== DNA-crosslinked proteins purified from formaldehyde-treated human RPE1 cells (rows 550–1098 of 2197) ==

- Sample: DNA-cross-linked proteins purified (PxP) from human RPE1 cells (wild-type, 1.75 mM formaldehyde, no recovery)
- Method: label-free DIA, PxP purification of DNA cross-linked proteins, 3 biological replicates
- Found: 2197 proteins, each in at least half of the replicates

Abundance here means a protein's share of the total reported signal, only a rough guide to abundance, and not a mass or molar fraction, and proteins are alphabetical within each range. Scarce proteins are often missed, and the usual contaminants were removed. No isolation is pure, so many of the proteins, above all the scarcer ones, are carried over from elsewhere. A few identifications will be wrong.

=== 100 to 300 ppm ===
Bcl-2-associated transcription factor 1 (BCLAF1); Leydig cell tumor 10 kDa protein homolog (C19orf53); Complement C3 (C3); Calcium/calmodulin-dependent protein kinase type II subunit delta (CAMK2D); Chromobox protein homolog 1 (CBX1); Cell cycle and apoptosis regulator protein 2 (CCAR2); Coiled-coil domain-containing protein 86 (CCDC86); CD9 antigen (CD9); CCAAT/enhancer-binding protein zeta (CEBPZ).
Centrosomal protein of 152 kDa (CEP152); Chromosome alignment-maintaining phosphoprotein 1 (CHAMP1); Clathrin light chain A (CLTA); Cytochrome c oxidase subunit 5B, mitochondrial (COX5B); ATP-dependent RNA helicase DDX18 (DDX18); ATP-dependent RNA helicase DHX30 (DHX30); Dimethyladenosine transferase (DIMT1); Dihydrolipoyllysine-residue succinyltransferase component of 2-oxoglutarate dehydrogenase complex, mitochondrial (DLST); Epidermal growth factor receptor (EGFR).
Eukaryotic translation initiation factor 2 subunit 3 (EIF2S3); Eukaryotic translation initiation factor 3 subunit B (EIF3B); Eukaryotic translation initiation factor 3 subunit G (EIF3G); Eukaryotic translation initiation factor 4B (EIF4B); Constitutive coactivator of PPAR-gamma-like protein 1 (FAM120A); Protein FAM133B (FAM133B); Fascin (FSCN1); RNA-binding protein FXR1 (FXR1); Lysosomal acid glucosylceramidase (GBA1).
Stalled ribosome sensor GCN1 (GCN1); Glutamine--fructose-6-phosphate aminotransferase [isomerizing] 1 (GFPT1); G-rich sequence factor 1 (GRSF1); Glutathione reductase, mitochondrial (GSR); Host cell factor 1 (HCFC1); Heterogeneous nuclear ribonucleoprotein H3 (HNRNPH3); Heterogeneous nuclear ribonucleoprotein L-like (HNRNPLL); Insulin-like growth factor 2 mRNA-binding protein 3 (IGF2BP3); Kinesin-1 heavy chain (KIF5B).
Ragulator complex protein LAMTOR1 (LAMTOR1); La-related protein 7 (LARP7); Methionine--tRNA ligase, cytoplasmic (MARS1); Unconventional myosin-Ic (MYO1C); Nicastrin (NCSTN); Neuronal growth regulator 1 (NEGR1); Protein Niban 1 (NIBAN1); 28S rRNA (cytosine(4447)-C(5))-methyltransferase (NOP2); Nuclear respiratory factor 1 (NRF1).
RNA cytosine C(5)-methyltransferase NSUN2 (NSUN2); Obg-like ATPase 1 (OLA1); Proliferation-associated protein 2G4 (PA2G4); Polyadenylate-binding protein 4 (PABPC4); PALM2-AKAP2 fusion protein (PALM2AKAP2); Protein disulfide-isomerase A4 (PDIA4); Sister chromatid cohesion protein PDS5 homolog B (PDS5B); Pescadillo homolog (PES1); DNA-directed RNA polymerase II subunit RPB1 (POLR2A).
Ribonucleases P/MRP protein subunit POP1 (POP1); Peroxiredoxin-2 (PRDX2); Serine/threonine-protein kinase D2 (PRKD2); Pre-mRNA-processing-splicing factor 8 (PRPF8); Proteasome subunit alpha type-2 (PSMA2); Proteasome subunit alpha type-5 (PSMA5); Proteasome activator complex subunit 1 (PSME1); Ras-related protein Rab-7a (RAB7A); UV excision repair protein RAD23 homolog B (RAD23B).
Large ribosomal subunit protein eL13 (RPL13); Small ribosomal subunit protein uS7 (RPS5); Ribosome biogenesis regulatory protein homolog (RRS1); Splicing factor 3B subunit 1 (SF3B1); Solute carrier family 12 member 4 (SLC12A4); Small nuclear ribonucleoprotein-associated proteins B and B' (SNRPB/SNRPN); TAR DNA-binding protein 43 (TARDBP); Treacle protein (TCOF1); T-complex protein 1 subunit alpha (TCP1).
Transcription factor A, mitochondrial (TFAM); Transferrin receptor protein 1 (TFRC); Thyroid hormone receptor-associated protein 3 (THRAP3); Nucleolysin TIAR (TIAL1); Transportin-1 (TNPO1); Uveal autoantigen with coiled-coil domains and ankyrin repeats (UACA); Regulator of nonsense transcripts 1 (UPF1); Ubiquitin carboxyl-terminal hydrolase 10 (USP10); Non-selective voltage-gated ion channel VDAC1 (VDAC1).
Tyrosine--tRNA ligase, cytoplasmic (YARS1); Tyrosine-protein kinase Yes (YES1); 14-3-3 protein epsilon (YWHAE); Zinc finger protein 638 (ZNF638).

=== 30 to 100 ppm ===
AP2-associated protein kinase 1 (AAK1); Alanine--tRNA ligase, cytoplasmic (AARS1); ATP-binding cassette sub-family E member 1 (ABCE1); ATP-binding cassette sub-family F member 1 (ABCF1); Very long-chain specific acyl-CoA dehydrogenase, mitochondrial (ACADVL); Apoptotic chromatin condensation inducer in the nucleus (ACIN1); Cytosolic acyl coenzyme A thioester hydrolase (ACOT7); Long-chain-fatty-acid--CoA ligase 4 (ACSL4); Actin, aortic smooth muscle (ACTA2/ACTG2); Alpha-centractin (ACTR1A); Actin-related protein 2 (ACTR2); Actin-related protein 3 (ACTR3); ADAMTS-like protein 1 (ADAMTSL1); Double-stranded RNA-specific adenosine deaminase (ADAR); Alcohol dehydrogenase class-3 (ADH5); Adenosine kinase (ADK); Actin filament-associated protein 1 (AFAP1); Protein argonaute-2 (AGO2); A-kinase anchor protein 13 (AKAP13); A-kinase anchor protein 8 (AKAP8); A-kinase anchor protein 8-like (AKAP8L); Aldo-keto reductase family 1 member B1 (AKR1B1); 4-trimethylaminobutyraldehyde dehydrogenase (ALDH9A1); Acidic leucine-rich nuclear phosphoprotein 32 family member E (ANP32E); Annexin A11 (ANXA11).
AP-2 complex subunit alpha-1 (AP2A1); AP-2 complex subunit beta (AP2B1); AP-2 complex subunit mu (AP2M1); AP-3 complex subunit beta-1 (AP3B1); AP-3 complex subunit delta-1 (AP3D1); Apoptosis inhibitor 5 (API5); ADP-ribosylation factor 3 (ARF3/ARF1); Arfaptin-1 (ARFIP1); Rho guanine nucleotide exchange factor 2 (ARHGEF2); AT-rich interactive domain-containing protein 1A (ARID1A); Actin-related protein 2/3 complex subunit 1B (ARPC1B); Actin-related protein 2/3 complex subunit 4 (ARPC4); Atlastin-3 (ATL3); Sarcoplasmic/endoplasmic reticulum calcium ATPase 2 (ATP2A2); Plasma membrane calcium-transporting ATPase 4 (ATP2B4); Transcriptional regulator ATRX (ATRX); BRCA2 and CDKN1A-interacting protein (BCCIP); Biorientation of chromosomes in cell division protein 1-like 1 (BOD1L1); Bromodomain-containing protein 4 (BRD4); Basigin (BSG); Transcription factor BTF3 (BTF3); Mitotic checkpoint protein BUB3 (BUB3); eIF5-mimic protein 2 (BZW1); Complement component 1 Q subcomponent-binding protein, mitochondrial (C1QBP); Complement C4-A (C4A/C4B).
Multifunctional protein CAD (CAD); Calcium/calmodulin-dependent protein kinase type II subunit gamma (CAMK2G); Cullin-associated NEDD8-dissociated protein 1 (CAND1); Calpain-2 catalytic subunit (CAPN2); Calpain small subunit 1 (CAPNS1); F-actin-capping protein subunit beta (CAPZB); Histone-arginine methyltransferase CARM1 (CARM1); Catalase (CAT); Carbonyl reductase [NADPH] 1 (CBR1); Cell division cycle and apoptosis regulator protein 1 (CCAR1); Coiled-coil domain-containing protein 80 (CCDC80); T-complex protein 1 subunit beta (CCT2); T-complex protein 1 subunit gamma (CCT3); T-complex protein 1 subunit zeta (CCT6A); T-complex protein 1 subunit theta (CCT8); CD109 antigen (CD109); Cell division cycle protein 27 homolog (CDC27); Hsp90 co-chaperone Cdc37 (CDC37); Serine/threonine-protein kinase MRCK beta (CDC42BPB); Cadherin-2 (CDH2); CDK5 regulatory subunit-associated protein 2 (CDK5RAP2); Protein CDV3 homolog (CDV3); CUGBP Elav-like family member 1 (CELF1); Centromere protein C (CENPC); Centromere protein F (CENPF).
Centrosomal protein of 170 kDa (CEP170); Centrosomal protein of 192 kDa (CEP192); Centrosome-associated protein CEP250 (CEP250); Protein cholesin (CHLSN); Anamorsin (CIAPIN1); Cytoskeleton-associated protein 5 (CKAP5); Chloride intracellular channel protein 4 (CLIC4); Clathrin interactor 1 (CLINT1); CAP-Gly domain-containing linker protein 1 (CLIP1); Clathrin light chain B (CLTB); Collagen alpha-1(XII) chain (COL12A1); Collagen alpha-1(I) chain (COL1A1); Collagen alpha-2(I) chain (COL1A2); Coatomer subunit alpha (COPA); Coatomer subunit beta' (COPB2); Coatomer subunit gamma-1 (COPG1); Cytochrome c oxidase subunit 6C (COX6C); Copine-3 (CPNE3); Cleavage and polyadenylation specificity factor subunit 7 (CPSF7); Casein kinase I isoform alpha (CSNK1A1); Chondroitin sulfate proteoglycan 4 (CSPG4); Cystatin-B (CSTB); Transcriptional repressor CTCF (CTCF); Catenin alpha-1 (CTNNA1); Catenin beta-1 (CTNNB1).
Catenin delta-1 (CTNND1); CTP synthase 1 (CTPS1); Procathepsin L (CTSL); Cullin-4B (CUL4B); Cytoplasmic FMR1-interacting protein 1 (CYFIP1); Dystroglycan 1 (DAG1); Aspartate--tRNA ligase, cytoplasmic (DARS1); Dynactin subunit 1 (DCTN1); Discoidin domain-containing receptor 2 (DDR2); ATP-dependent RNA helicase DDX1 (DDX1); ATP-dependent RNA helicase DDX39A (DDX39A); ATP-dependent RNA helicase DDX50 (DDX50); ATP-dependent RNA helicase DDX54 (DDX54); Probable ATP-dependent RNA helicase DDX56 (DDX56); 2,4-dienoyl-CoA reductase [(3E)-enoyl-CoA-producing], mitochondrial (DECR1); ATP-dependent RNA helicase DHX15 (DHX15); ATP-dependent RNA helicase DHX8 (DHX8); Protein diaphanous homolog 1 (DIAPH1); Death-inducer obliterator 1 (DIDO1); Exosome complex exonuclease RRP44 (DIS3); H/ACA ribonucleoprotein complex subunit DKC1 (DKC1); Dihydrolipoyllysine-residue acetyltransferase component of pyruvate dehydrogenase complex, mitochondrial (DLAT); Disks large homolog 5 (DLG5); DnaJ homolog subfamily C member 10 (DNAJC10); DnaJ homolog subfamily C member 13 (DNAJC13).
DnaJ homolog subfamily C member 8 (DNAJC8); Dynamin-1-like protein (DNM1L); Dynamin-binding protein (DNMBP); DNA (cytosine-5)-methyltransferase 1 (DNMT1); Deoxynucleotidyltransferase terminal-interacting protein 2 (DNTTIP2); Dedicator of cytokinesis protein 7 (DOCK7); Dr1-associated corepressor (DRAP1); Desmoglein-2 (DSG2); Thymidylate kinase (DTYMK); Cytoplasmic dynein 1 light intermediate chain 1 (DYNC1LI1); Dysferlin (DYSF); Endothelin-converting enzyme 1 (ECE1); Enoyl-CoA hydratase, mitochondrial (ECHS1); Enoyl-CoA delta isomerase 2 (ECI2); Extracellular matrix protein 1 (ECM1); Early endosome antigen 1 (EEA1); Elongation factor-like GTPase 1 (EFL1); 116 kDa U5 small nuclear ribonucleoprotein component (EFTUD2); EH domain-containing protein 1 (EHD1); EH domain-containing protein 2 (EHD2); Eukaryotic translation initiation factor 2 subunit 1 (EIF2S1); Eukaryotic translation initiation factor 2 subunit 2 (EIF2S2); Eukaryotic translation initiation factor 3 subunit F (EIF3F); Eukaryotic translation initiation factor 3 subunit J (EIF3J); Eukaryotic translation initiation factor 3 subunit L (EIF3L).
Eukaryotic translation initiation factor 4 gamma 2 (EIF4G2); Eukaryotic translation initiation factor 6 (EIF6); Echinoderm microtubule-associated protein-like 4 (EML4); Histone acetyltransferase p300 (EP300); Band 4.1-like protein 3 (EPB41L3); Ephrin type-A receptor 2 (EPHA2); Epidermal growth factor receptor substrate 15 (EPS15); ELKS/Rab6-interacting/CAST family member 1 (ERC1); Erlin-1 (ERLIN1); Extended synaptotagmin-1 (ESYT1); Tissue factor (F3); Prolyl endopeptidase FAP (FAP); Phenylalanine--tRNA ligase beta subunit (FARSB); FAST kinase domain-containing protein 2, mitochondrial (FASTKD2); Fibrillin-2 (FBN2); Filamin A-interacting protein 1-like (FILIP1L); Peptidyl-prolyl cis-trans isomerase FKBP10 (FKBP10); Peptidyl-prolyl cis-trans isomerase FKBP4 (FKBP4); Protein flightless-1 homolog (FLII); Far upstream element-binding protein 3 (FUBP3); UAP56-interacting factor (FYTTD1); Glucose-6-phosphate 1-dehydrogenase (G6PD); H/ACA ribonucleoprotein complex subunit 1 (GAR1); Trifunctional purine biosynthetic protein adenosine-3 (GART); Golgi-specific brefeldin A-resistance guanine nucleotide exchange factor 1 (GBF1).
Glutamate--cysteine ligase regulatory subunit (GCLM); GRB10-interacting GYF protein 2 (GIGYF2); Glyoxalase domain-containing protein 4 (GLOD4); Glutaredoxin-3 (GLRX3); Glutaminase kidney isoform, mitochondrial (GLS); GMP synthase [glutamine-hydrolyzing] (GMPS); Guanine nucleotide-binding protein G(I)/G(S)/G(T) subunit beta-1 (GNB1); Nucleolar GTP-binding protein 2 (GNL2); Golgin subfamily A member 4 (GOLGA4); Glucose-6-phosphate isomerase (GPI); Protein Aster-C (GRAMD1C); Gelsolin (GSN); Glutathione S-transferase Mu 3 (GSTM3); Glutathione S-transferase omega-1 (GSTO1); General transcription factor II-I (GTF2I); Trifunctional enzyme subunit alpha, mitochondrial (HADHA); HEAT repeat-containing protein 1 (HEATR1); E3 ubiquitin-protein ligase HECTD1 (HECTD1); Probable E3 ubiquitin-protein ligase HERC4 (HERC4); Hexokinase-2 (HK2); 3-hydroxyacyl-CoA dehydrogenase type-2 (HSD17B10); Estradiol 17-beta-dehydrogenase 11 (HSD17B11); Heat shock 70 kDa protein 4 (HSPA4); Heat shock 70 kDa protein 6 (HSPA6); 10 kDa heat shock protein, mitochondrial (HSPE1).
Serine protease HTRA1 (HTRA1); Insulin-like growth factor 2 mRNA-binding protein 2 (IGF2BP2); Integrin-linked kinase-associated serine/threonine phosphatase 2C (ILKAP); MICOS complex subunit MIC60 (IMMT); Importin-7 (IPO7); Integrin alpha-5 (ITGA5); Integrin alpha-V (ITGAV); Protein ITPRID2 (ITPRID2); Jupiter microtubule associated homolog 2 (JPT2); Lysine--tRNA ligase (KARS1); GTPase KRas (KRAS); KRR1 small subunit processome component homolog (KRR1); La-related protein 1 (LARP1); Leucine--tRNA ligase, cytoplasmic (LARS1); Delta(14)-sterol reductase LBR (LBR); LIM domain and actin-binding protein 1 (LIMA1); LIM and calponin homology domains-containing protein 1 (LIMCH1); LIM and senescent cell antigen-like-containing domain protein 1 (LIMS1); Protein ERGIC-53 (LMAN1); Lon protease homolog, mitochondrial (LONP1); Latent-transforming growth factor beta-binding protein 1 (LTBP1); Leucine zipper protein 1 (LUZP1); Cell growth-regulating nucleolar protein (LYAR); Core histone macro-H2A.2 (MACROH2A2); Melanoma-associated antigen D2 (MAGED2).
Dual specificity mitogen-activated protein kinase kinase 1 (MAP2K1); Mitogen-activated protein kinase 1 (MAPK1); Microtubule-associated protein RP/EB family member 1 (MAPRE1); Microtubule-associated protein RP/EB family member 2 (MAPRE2); S-adenosylmethionine synthase isoform type-2 (MAT2A); Methyl-CpG-binding domain protein 1 (MBD1); Muscleblind-like protein 1 (MBNL1); DNA replication licensing factor MCM5 (MCM5); Mediator of DNA damage checkpoint protein 1 (MDC1); Mediator of RNA polymerase II transcription subunit 15 (MED15); Multiple epidermal growth factor-like domains protein 9 (MEGF9); 7SK snRNA methylphosphate capping enzyme (MEPCE); DNA-3-methyladenine glycosylase (MPG); U3 small nucleolar ribonucleoprotein protein MPP10 (MPHOSPH10); Myosin phosphatase Rho-interacting protein (MPRIP); mRNA turnover protein 4 homolog (MRTO4); DNA mismatch repair protein Msh2 (MSH2); DNA mismatch repair protein Msh6 (MSH6); Metastasis-associated protein MTA2 (MTA2); Microtubule cross-linking factor 2 (MTCL2); Protein LYRIC (MTDH); Myotrophin (MTPN); Mucin-like protein 1 (MUCL1); Major vault protein (MVP); Myosin regulatory light polypeptide 9 (MYL9).
Unconventional myosin-XVIIIa (MYO18A); Unconventional myosin-Ib (MYO1B); N-acetylneuraminate-9-phosphate synthase (NANS); Nucleosome assembly protein 1-like 1 (NAP1L1); Asparagine--tRNA ligase, cytoplasmic (NARS1); RNA cytidine acetyltransferase (NAT10); Serine/threonine-protein kinase Nek1 (NEK1); Serine/threonine-protein kinase Nek9 (NEK9); Nexilin (NEXN); Protein Niban 2 (NIBAN2); MKI67 FHA domain-interacting nucleolar phosphoprotein (NIFK); Glycylpeptide N-tetradecanoyltransferase 1 (NMT1); NAD(P) transhydrogenase, mitochondrial (NNT); Nucleolar complex protein 3 homolog (NOC3L); NAD(P)H dehydrogenase [quinone] 1 (NQO1); Neuropilin-1 (NRP1); Histone-lysine N-methyltransferase NSD2 (NSD2); Vesicle-fusing ATPase (NSF); Neurotrimin (NTM); Cytosolic Fe-S cluster assembly factor NUBP1 (NUBP1); Nucleobindin-1 (NUCB1); Nuclear pore complex protein Nup153 (NUP153); Nuclear pore complex protein Nup214 (NUP214); Protein O-GlcNAcase (OGA); Serine/threonine-protein kinase OSR1 (OXSR1).
Bifunctional phosphoribosylaminoimidazole carboxylase/phosphoribosylaminoimidazole succinocarboxamide synthetase (PAICS); p21-activated protein kinase-interacting protein 1 (PAK1IP1); Bifunctional 3'-phosphoadenosine 5'-phosphosulfate synthase 2 (PAPSS2); Protein mono-ADP-ribosyltransferase PARP4 (PARP4); Proliferating cell nuclear antigen (PCNA); Choline-phosphate cytidylyltransferase A (PCYT1A); Programmed cell death 6-interacting protein (PDCD6IP); PDZ and LIM domain protein 1 (PDLIM1); Phosphatidylethanolamine-binding protein 1 (PEBP1); 6-phosphogluconate dehydrogenase, decarboxylating (PGD); PH-interacting protein (PHIP); Urokinase plasminogen activator surface receptor (PLAUR); Procollagen-lysine,2-oxoglutarate 5-dioxygenase 2 (PLOD2); Phospholipid scramblase 1 (PLSCR1); Pinin (PNN); Polymerase delta-interacting protein 3 (POLDIP3); Suppressor of SWI4 1 homolog (PPAN); Protein phosphatase 1G (PPM1G); Protein phosphatase 1 regulatory subunit 12A (PPP1R12A); Serine/threonine-protein phosphatase 2A 65 kDa regulatory subunit A alpha isoform (PPP2R1A); Serine/threonine-protein phosphatase 2A 55 kDa regulatory subunit B alpha isoform (PPP2R2A); Serine/threonine-protein phosphatase 6 regulatory subunit 3 (PPP6R3); Thioredoxin-dependent peroxide reductase, mitochondrial (PRDX3); Peroxiredoxin-5, mitochondrial (PRDX5); Proteasome subunit beta type-1 (PSMB1).
Proteasome subunit beta type-2 (PSMB2); Proteasome subunit beta type-3 (PSMB3); Proteasome subunit beta type-4 (PSMB4); Proteasome subunit beta type-7 (PSMB7); 26S proteasome regulatory subunit 4 (PSMC1); 26S proteasome regulatory subunit 7 (PSMC2); 26S proteasome regulatory subunit 6A (PSMC3); 26S proteasome regulatory subunit 8 (PSMC5); 26S proteasome non-ATPase regulatory subunit 12 (PSMD12); 26S proteasome non-ATPase regulatory subunit 13 (PSMD13); 26S proteasome non-ATPase regulatory subunit 2 (PSMD2); 26S proteasome non-ATPase regulatory subunit 3 (PSMD3); 26S proteasome non-ATPase regulatory subunit 4 (PSMD4); Paraspeckle component 1 (PSPC1); Receptor-type tyrosine-protein phosphatase eta (PTPRJ); Transcriptional activator protein Pur-alpha (PURA); Transcriptional regulator protein Pur-beta (PURB); Peroxidasin homolog (PXDN); Glycogen phosphorylase, brain form (PYGB); KH domain-containing RNA-binding protein QKI (QKI); Ras-related protein Rab-11B (RAB11B); Ras-related C3 botulinum toxin substrate 2 (RAC2); DNA repair protein RAD50 (RAD50); Ankycorbin (RAI14); Ran GTPase-activating protein 1 (RANGAP1).
Ras-associated and pleckstrin homology domains-containing protein 1 (RAPH1); Arginine--tRNA ligase, cytoplasmic (RARS1); E3 ubiquitin-protein ligase RBBP6 (RBBP6); RNA-binding protein 12 (RBM12); Probable RNA-binding protein 19 (RBM19); Pre-mRNA-splicing factor RBM22 (RBM22); RNA-binding protein 34 (RBM34); RNA-binding motif, single-stranded-interacting protein 1 (RBMS1); Radixin (RDX); RNA exonuclease 4 (REXO4); Replication factor C subunit 1 (RFC1); Telomere-associated protein RIF1 (RIF1); E3 ubiquitin-protein ligase RNF13 (RNF13); Rho-associated protein kinase 2 (ROCK2); Large ribosomal subunit protein eL14 (RPL14); Large ribosomal subunit protein eL43 (RPL37A); Ribosomal protein uL30-like (RPL7L1); Dolichyl-diphosphooligosaccharide--protein glycosyltransferase subunit 1 (RPN1); Small ribosomal subunit protein uS13 (RPS18); Small ribosomal subunit protein eS19 (RPS19); Small ribosomal subunit protein eS24 (RPS24); Small ribosomal subunit protein eS26 (RPS26/RPS26P11); Ribonucleoside-diphosphate reductase large subunit (RRM1); Ribosomal RNA processing protein 1 homolog A (RRP1); Ribosomal RNA processing protein 1 homolog B (RRP1B).
Ribosomal RNA-processing protein 8 (RRP8); Serine/Arginine-related protein 53 (RSRC1); Protein S100-A10 (S100A10); Protein S100-A11 (S100A11); Protein S100-A9 (S100A9); Sacsin (SACS); Histone deacetylase complex subunit SAP18 (SAP18); SAP domain-containing ribonucleoprotein (SARNP); Ribosome maturation protein SBDS (SBDS); Protein SCAF11 (SCAF11); Protein transport protein Sec16A (SEC16A); SEC23-interacting protein (SEC23IP); Protein transport protein Sec24D (SEC24D); Protein transport protein Sec31A (SEC31A); Protein transport protein Sec61 subunit alpha isoform 1 (SEC61A1/SEC61A2); Semaphorin-7A (SEMA7A); Septin-10 (SEPTIN10); Septin-11 (SEPTIN11); SERPINE1 mRNA-binding protein 1 (SERBP1); Serpin B8 (SERPINB8); Splicing factor 1 (SF1); Splicing factor 3A subunit 2 (SF3A2); Splicing factor 3B subunit 2 (SF3B2); Splicing factor 3B subunit 3 (SF3B3); SH3 domain-binding protein 4 (SH3BP4).
Endophilin-B1 (SH3GLB1); Solute carrier family 25 member 3 (SLC25A3); SAFB-like transcription modulator (SLTM); SWI/SNF-related matrix-associated actin-dependent regulator of chromatin subfamily A member 4 (SMARCA4); SWI/SNF complex subunit SMARCC2 (SMARCC2); Structural maintenance of chromosomes protein 2 (SMC2); Structural maintenance of chromosomes protein 3 (SMC3); Structural maintenance of chromosomes protein 4 (SMC4); Structural maintenance of chromosomes flexible hinge domain-containing protein 1 (SMCHD1); U5 small nuclear ribonucleoprotein 200 kDa helicase (SNRNP200); U4/U6.U5 small nuclear ribonucleoprotein 27 kDa protein (SNRNP27); U2 small nuclear ribonucleoprotein A' (SNRPA1); NHP2-like protein 1 (SNU13); Spartin (SPART); Sulfide:quinone oxidoreductase, mitochondrial (SQOR); Sequestosome-1 (SQSTM1); Splicing regulatory glutamine/lysine-rich protein 1 (SREK1); Protein SREK1IP1 (SREK1IP1); Signal recognition particle subunit SRP72 (SRP72); Serine/arginine-rich splicing factor 4 (SRSF4); Serine/arginine-rich splicing factor 6 (SRSF6); Serine/arginine-rich splicing factor 7 (SRSF7); Cohesin subunit SA-2 (STAG2); Signal transducing adapter molecule 1 (STAM); Signal transducer and activator of transcription 1-alpha/beta (STAT1).
Stress-induced-phosphoprotein 1 (STIP1); Serine-threonine kinase receptor-associated protein (STRAP); SUN domain-containing protein 1 (SUN1); Nesprin-1 (SYNE1); Synaptophysin-like protein 1 (SYPL1); TATA-binding protein-associated factor 2N (TAF15); Transgelin-2 (TAGLN2); Transcription elongation factor A protein 1 (TCEA1); Transcription elongation regulator 1 (TCERG1); Trans-Golgi network integral membrane protein 2 (TGOLN2); Thrombospondin type-1 domain-containing protein 4 (THSD4); Thymocyte nuclear protein 1 (THYN1); Translation machinery-associated protein 16 (TMA16); Translation machinery-associated protein 7 (TMA7); Protein disulfide-isomerase TMX3 (TMX3); 182 kDa tankyrase-1-binding protein (TNKS1BP1); Tensin-1 (TNS1); Mitochondrial import receptor subunit TOM34 (TOMM34); DNA topoisomerase 2-alpha (TOP2A); Tumor protein D54 (TPD52L2); E3 ubiquitin-protein ligase TRIM33 (TRIM33); tRNA methyltransferase 10 homolog C (TRMT10C); Pre-rRNA-processing protein TSR1 homolog (TSR1); Tetratricopeptide repeat protein 1 (TTC1); Elongation factor Tu, mitochondrial (TUFM).
Alpha-taxilin (TXLNA); Thioredoxin domain-containing protein 12 (TXNDC12); Splicing factor U2AF 35 kDa subunit (U2AF1); Ubiquitin-like modifier-activating enzyme 6 (UBA6); Ubiquitin-associated protein 2-like (UBAP2L); Ubiquitin-conjugating enzyme E2 L5 (UBE2L5/UBE2L3); E3 ubiquitin-protein ligase UHRF1 (UHRF1); UL16-binding protein 3 (ULBP3); General vesicular transport factor p115 (USO1); Ubiquitin carboxyl-terminal hydrolase 14 (USP14); U3 small nucleolar RNA-associated protein 14 homolog A (UTP14A); U3 small nucleolar RNA-associated protein 18 homolog (UTP18); Small subunit processome component 20 homolog (UTP20); Utrophin (UTRN); Vesicle-associated membrane protein-associated protein A (VAPA); Valine--tRNA ligase (VARS1); Vasodilator-stimulated phosphoprotein (VASP); Synaptic vesicle membrane protein VAT-1 homolog (VAT1); Non-selective voltage-gated ion channel VDAC3 (VDAC3); Vacuolar protein sorting-associated protein 35 (VPS35); WD repeat-containing protein 3 (WDR3); WD repeat-containing protein 36 (WDR36); WD repeat-containing protein 43 (WDR43); WD repeat-containing protein 46 (WDR46); Serine/threonine-protein kinase WNK1 (WNK1).
DNA repair protein complementing XP-C cells (XPC); 5'-3' exoribonuclease 2 (XRN2); Transcriptional coactivator YAP1 (YAP1); YLP motif-containing protein 1 (YLPM1); Zinc finger CCCH domain-containing protein 7A (ZC3H7A); Zinc finger CCCH-type antiviral protein 1 (ZC3HAV1); Zinc finger C3HC-type protein 1 (ZC3HC1); Zinc finger X-chromosomal protein (ZFX); Zinc finger MYM-type protein 4 (ZMYM4); Zinc finger MYND domain-containing protein 11 (ZMYND11); BUB3-interacting and GLEBS motif-containing protein ZNF207 (ZNF207); Zinc finger protein 462 (ZNF462); Zinc finger protein 512 (ZNF512); Zinc finger Ran-binding domain-containing protein 2 (ZRANB2).